Title: Uncharacterized protein C1020.05 (SPCC1020.05) in Schizosaccharomyces pombe

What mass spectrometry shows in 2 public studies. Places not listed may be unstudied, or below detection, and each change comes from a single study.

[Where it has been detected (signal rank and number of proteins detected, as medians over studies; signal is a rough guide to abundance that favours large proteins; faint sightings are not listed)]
• cultured cells | #780 of 2300 (1 study)

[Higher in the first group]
• phosphate-free medium for 4 h vs before starvation [Schizosaccharomyces pombe whole-cell lysates]: 1.7×
• phosphate-free medium for 8 h vs before starvation [Schizosaccharomyces pombe whole-cell lysates]: 2.8×
• phosphate-free medium for 12 h vs before starvation [Schizosaccharomyces pombe whole-cell lysates]: 3×
• phosphate-free medium for 24 h vs before starvation [Schizosaccharomyces pombe whole-cell lysates]: 2.9×